Serine/threonine-protein phosphatase PP1 isozyme 4 (TOPP4), Arabidopsis thaliana [P48484]

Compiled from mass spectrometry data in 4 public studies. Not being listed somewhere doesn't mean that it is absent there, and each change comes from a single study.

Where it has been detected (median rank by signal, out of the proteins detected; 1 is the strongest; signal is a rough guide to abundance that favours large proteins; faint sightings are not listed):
• root | #3800 of 6400 (2 studies, 3200 to 4300)

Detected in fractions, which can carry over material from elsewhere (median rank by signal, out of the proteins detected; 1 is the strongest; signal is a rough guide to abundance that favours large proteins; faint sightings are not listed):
• cell suspension culture, soluble fraction | #740 of 6000 (1 study)

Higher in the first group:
• carbon starvation vs control with carbon, in atg7 knockout [Arabidopsis thaliana plants]: 1.7-fold (n=4)
• carbon starvation vs control with carbon, in atg8 nine-gene mutant [Arabidopsis thaliana plants]: 1.6-fold (n=4)